# Coronin-7 (Coro7) in Mus musculus (entries 1 to 197 of 395)

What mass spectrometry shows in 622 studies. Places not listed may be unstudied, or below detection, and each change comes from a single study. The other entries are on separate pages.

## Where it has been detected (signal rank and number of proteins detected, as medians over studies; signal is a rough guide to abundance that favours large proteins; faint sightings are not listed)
- peritoneal mast cells: #120 of 4700 (1 study)
- AML cells: #130 of 5600 (1 study)
- bone marrow monocytes: #210 of 4100 (1 study)
- lung neutrophils: #200 of 4000 (2 studies, 180 to 220)
- naive CD4+ T cells: #230 of 3500 (4 studies, 210 to 470)
- bone marrow neutrophils: #250 of 3700 (4 studies, 180 to 490)
- bone marrow pro/pre-B cells: #270 of 4200 (1 study)
- lineage-negative bone marrow cells: #300 of 4000 (1 study)
- preosteoclasts: #360 of 5600 (1 study)
- blood basophils: #300 of 3700 (1 study)
- liver endothelial cells: #320 of 4100 (1 study)
- hematopoietic stem cells: #200 of 1500 (3 studies, 140 to 680)
- spleen B cells: #420 of 5900 (2 studies, 310 to 520)
- mast cells: #460 of 6600 (1 study)
- dorsal root ganglion macrophages: #250 of 1900 (1 study)
- cancer-associated fibroblasts: #430 of 5500 (1 study)
- B cells: #470 of 6000 (3 studies, 400 to 830)
- spinal cord macrophages: #560 of 8400 (1 study)
- liver sinusoidal endothelial cells: #530 of 6500 (1 study)
- Th2 cells: #580 of 7200 (2 studies, 340 to 820)
- spleen T cells: #400 of 3300 (1 study)
- induced regulatory T cells: #430 of 3800 (1 study)
- Hoxb8-derived macrophages: #530 of 5100 (2 studies, 500 to 570)
- T cells: #530 of 5100 (4 studies, 260 to 1200)
- bone marrow inflammatory monocytes: #610 of 6700 (1 study)
- activated B cells: #670 of 7800 (2 studies, 460 to 880)
- activated CD4+ T cells: #520 of 4600 (2 studies, 450 to 590)
- thymus: #680 of 7800 (3 studies, 630 to 1200)
- CD4+ T cells: #630 of 6100 (9 studies, middle half 500 to 710)
- splenic CD4+ T cells: #340 of 1700 (1 study)
- peritoneal exudate cells: #560 of 4700 (1 study)
- blood progenitor cells: #760 of 8300 (1 study)
- spleen: #650 of 6100 (13 studies, middle half 560 to 1100)
- cytotoxic T cells: #690 of 6600 (5 studies, 490 to 920)
- blood myeloid cells: #670 of 6000 (1 study)
- naive CD8+ T cells: #610 of 4700 (2 studies, 570 to 640)
- dendritic cells: #210 of 560 (1 study)
- marginal zone B cells: #620 of 4900 (1 study)
- splenic marginal zone B cells: #620 of 4900 (1 study)
- Hoxb8-FL cells: #460 of 2600 (1 study)
- B16 cells: #720 of 5600 (1 study)
- bone marrow: #640 of 4400 (4 studies, 420 to 1100)
- γδT17 cells: #760 of 6100 (1 study)
- N9 microglia: #780 of 6300 (1 study)
- MutuDC cells: #790 of 6400 (1 study)
- pelvis: #780 of 6100 (1 study)
- forearm bone: #820 of 6400 (1 study)
- pre-B cells: #570 of 3000 (2 studies, 520 to 620)
- T-cell blasts: #670 of 4100 (1 study)
- glomeruli: #1000 of 9700 (1 study)
- bone marrow-derived macrophages: #620 of 3600 (13 studies, middle half 500 to 730)
- calvaria: #710 of 4600 (1 study)
- intestinal crypts: #700 of 4100 (1 study)
- femur: #870 of 6200 (1 study)
- hematopoietic progenitor cells: #900 of 6600 (1 study)
- immortalized macrophages: #660 of 3400 (2 studies, 490 to 830)
- LSK hematopoietic stem and progenitor cells: #450 of 1500 (1 study)
- kidney abscess (Mus musculus with Staphylococcus aureus): #530 of 2100 (1 study)
- macrophages: #860 of 5500 (2 studies, 780 to 940)
- reticulocytes: #520 of 2000 (1 study)
- monocytic MDSCs: #510 of 1900 (1 study)
- Hoxb8-derived neutrophils: #740 of 3900 (1 study)
- preMegE bone marrow progenitors: #770 of 4200 (1 study)
- activated splenocytes: #850 of 5000 (1 study)
- splenic red pulp macrophages: #960 of 6400 (1 study)
- forebrain: #1100 of 7600 (1 study)
- abscess interface (Mus musculus with Staphylococcus aureus): #590 of 2200 (1 study)
- synovial fluid: #570 of 2000 (1 study)
- bone marrow-derived dendritic cells (Mus musculus with Murine coronavirus): #660 of 2600 (1 study)
- natural killer cells: #890 of 4600 (2 studies, 420 to 1400)
- hepatocellular carcinoma tumor: #450 of 1100 (1 study)
- peritoneal macrophages: #1100 of 6800 (1 study)
- olfactory bulb: #780 of 3200 (2 studies, 710 to 850)
- GT1-7 cells: #840 of 3700 (1 study)
- bone marrow stromal cells: #410 of 800 (1 study)
- RAW264.7 cells: #1000 of 5100 (4 studies, 680 to 1600)
- immortalized bone marrow-derived macrophages: #980 of 4400 (5 studies, 700 to 1400)
- prefrontal cortex: #1100 of 5600 (4 studies, 1000 to 1800)
- CD8+ T cells: #1200 of 6500 (15 studies, middle half 760 to 1600)
- leukemia stem cells: #1200 of 6100 (2 studies, 500 to 1900)
- cortical neurons (Mus musculus with West Nile virus): #1100 of 4800 (1 study)
- pancreatic islets: #1200 of 5900 (5 studies, 950 to 1800)
- bone marrow-derived dendritic cells: #840 of 2900 (2 studies, 640 to 1000)
- glomerulus: #1100 of 5100 (4 studies, 910 to 1500)
- cultured microglia: #1300 of 7000 (1 study)
- forebrain excitatory neurons: #1100 of 4700 (1 study)
- glomerular endothelial cells: #1000 of 4000 (1 study)
- dorsal root ganglion: #1400 of 7900 (3 studies, 1000 to 1700)
- Hoxb8 progenitor cells: #1100 of 4800 (1 study)
- bone marrow-derived macrophages (Mus musculus with Mycobacterium avium): #760 of 2100 (1 study)
- NSC-34 cells: #1300 of 6300 (1 study)
- ileum: #1300 of 6100 (1 study)
- cortical thymic epithelial cells: #930 of 2900 (1 study)
- fetal liver HSPCs: #1100 of 3800 (1 study)
- lung: #1300 of 5700 (18 studies, middle half 1100 to 1900)
- microglia: #1300 of 6000 (9 studies, middle half 1000 to 1700)
- osteoclasts: #1000 of 3400 (1 study)
- diaphragm: #1400 of 6100 (1 study)
- colon epithelial cells: #1500 of 6800 (3 studies, 1200 to 3200)
- J774A.1 cells: #1400 of 5900 (1 study)
- striatum: #1300 of 4900 (8 studies, middle half 1100 to 1500)
- nucleus pulposus: #1200 of 4300 (1 study)
- primary neurons: #1700 of 9200 (1 study)
- kidney glomerulus: #1700 of 8800 (1 study)
- lymph node T cells: #1500 of 7000 (1 study)
- BMA3.1A7 cells: #1400 of 5500 (1 study)
- alveolar macrophages: #1200 of 4000 (1 study)
- subcutaneous adipose tissue: #1500 of 6200 (2 studies, 1000 to 1900)
- nucleus accumbens: #1400 of 5400 (1 study)
- visceral adipose tissue: #1500 of 6300 (2 studies, 1200 to 1800)
- bEnd.3 cells: #1400 of 5300 (2 studies, 1300 to 1500)
- preCFU-E bone marrow progenitors: #1300 of 4400 (1 study)
- sciatic nerve: #1500 of 5500 (6 studies, 690 to 1900)
- MII oocytes: #1400 of 5200 (3 studies, 1200 to 1800)
- small intestine: #1500 of 6000 (2 studies, 1300 to 1800)
- paw skin: #1700 of 6900 (2 studies, 1200 to 2200)
- kidney tubules: #1600 of 6100 (2 studies, 1300 to 1900)
- intestine: #1600 of 6000 (4 studies, 760 to 2800)
- peripheral nerve: #1100 of 2900 (1 study)
- Ba/F3 cells: #1400 of 4900 (3 studies, 1100 to 2500)
- cortical astrocytes: #1600 of 6500 (1 study)
- cerebral cortex: #1600 of 6300 (11 studies, middle half 1400 to 1900)
- proximal colon: #1600 of 5900 (1 study)
- podocytes: #1600 of 5500 (2 studies, 1100 to 2000)
- epididymal white adipose tissue: #1600 of 5500 (4 studies, 1400 to 2300)
- granulosa cells: #1200 of 3200 (1 study)
- kidney: #1500 of 5200 (23 studies, middle half 1300 to 1800)
- 4-cell embryo: #1300 of 3600 (2 studies)
- frontal cortex: #1400 of 4200 (1 study)
- thalamus: #2000 of 8800 (1 study)
- hippocampus: #1400 of 4300 (39 studies, middle half 1100 to 1500)
- lung tumor: #1500 of 5000 (2 studies, 800 to 2300)
- tendon: #1000 of 2300 (1 study)
- retinal progenitor cells: #1500 of 4700 (1 study)
- kidney cortex: #910 of 1800 (1 study)
- cochlea: #790 of 1300 (1 study)
- IMG microglial cells: #1900 of 7700 (2 studies)
- distal colon: #1700 of 6000 (1 study)
- late 2-cell embryo: #1600 of 5200 (2 studies, 1300 to 2000)
- saliva: #1200 of 2700 (1 study)
- dentate gyrus: #1400 of 3800 (2 studies, 1100 to 1700)
- 8-cell embryo: #1400 of 3900 (2 studies, 1400 to 1500)
- pancreas: #1900 of 7000 (3 studies, 1400 to 2500)
- neuroblastoma tumor: #2100 of 8200 (2 studies, 1700 to 2400)
- late 1-cell embryo: #1600 of 5200 (2 studies, 1300 to 2000)
- gonadal white adipocytes: #2000 of 7600 (1 study)
- cortex: #1500 of 4200 (3 studies, 1500 to 3900)
- Paneth cells (Mus musculus with Salmonella enterica): #1600 of 4600 (1 study)
- jejunum: #1700 of 5400 (3 studies, 1500 to 2900)
- BV-2 cells: #1800 of 6100 (4 studies, 1400 to 1900)
- cecum: #1500 of 4200 (1 study)
- liver: #1700 of 5100 (76 studies, middle half 1300 to 2000)
- subcutaneous white adipose tissue: #1900 of 6100 (3 studies, 1500 to 2000)
- small intestine epithelium: #1600 of 4200 (2 studies, 1400 to 1700)
- brain: #1700 of 5000 (43 studies, middle half 1300 to 2100)
- NIH-3T3 cells: #1800 of 5700 (3 studies, 410 to 4000)
- hippocampal neurons: #2100 of 7300 (2 studies, 1800 to 2400)
- neural retina: #1900 of 6200 (2 studies, 1800 to 2100)
- Paneth cells: #1600 of 4600 (1 study)
- mesangial cells: #1400 of 3500 (1 study)
- activated T cells: #1200 of 2300 (1 study)
- astrocytes: #2100 of 6800 (2 studies, 1700 to 2500)
- gonadal adipose tissue: #2000 of 6400 (1 study)
- 2-cell embryo: #1200 of 2200 (1 study)
- colon: #1600 of 3900 (9 studies, middle half 1300 to 1800)
- inhibitory forebrain neurons: #1600 of 3800 (1 study)
- back skin dermis: #1100 of 1900 (1 study)
- MIN6 cells: #2000 of 5600 (2 studies, 1300 to 2600)
- Th17 cells: #1800 of 4600 (2 studies, 1300 to 2300)
- intestinal epithelial cells: #2300 of 7300 (1 study)
- Neuro-2a cells: #2200 of 6900 (3 studies, 2000 to 3100)
- embryo head: #2300 of 7400 (1 study)
- cardiac endothelial cells: #1300 of 2100 (1 study)
- hippocampal slice culture: #1100 of 1800 (1 study)
- hippocampal CA pyramidal cell layer: #1700 of 3800 (1 study)
- midbrain: #1900 of 5100 (1 study)
- muscle: #1600 of 3500 (2 studies, 1100 to 2200)
- 1-cell embryo: #1400 of 2500 (1 study)
- corpus callosum: #2000 of 5100 (2 studies, 1800 to 2100)
- hypothalamus: #2200 of 6000 (7 studies, 1600 to 3900)
- blastocyst: #1800 of 4400 (3 studies, 1400 to 2700)
- embryo: #2100 of 5400 (2 studies, 1400 to 2700)
- mini-oocytes: #2200 of 6000 (1 study)
- adipose tissue: #2300 of 6500 (1 study)
- back skin: #1700 of 3600 (1 study)
- morula: #1900 of 4300 (2 studies, 1600 to 2200)
- oocytes: #1800 of 3600 (4 studies, 1300 to 4000)
- retina: #2000 of 4600 (8 studies, middle half 1300 to 2200)
- large intestine: #2500 of 7300 (1 study)
- kidney (Mus musculus with Mouse kidney parvovirus): #1300 of 2100 (1 study)
- brown adipose tissue: #2000 of 4700 (8 studies, middle half 1600 to 2200)
- ovary: #2500 of 6900 (2 studies, 1800 to 3100)
- ear dermis: #1300 of 2000 (1 study)
- ML-1 cells: #2500 of 7000 (1 study)
- posterior presomitic mesoderm: #2600 of 7400 (1 study)
- embryonic cerebral cortex: #2400 of 6200 (2 studies, 1900 to 2900)
- B16-F10 cells: #2600 of 7400 (1 study)